KIF5B, Kinesin-like protein in Felis catus

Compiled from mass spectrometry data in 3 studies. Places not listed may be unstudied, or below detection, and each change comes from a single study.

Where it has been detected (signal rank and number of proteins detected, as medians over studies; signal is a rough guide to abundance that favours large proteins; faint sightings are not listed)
* renal cortex; #490 of 2600 (1 study)
* renal medulla; #620 of 2400 (1 study)
* heart; #350 of 530 (1 study)
* oocytes; #1700 of 3200 (1 study)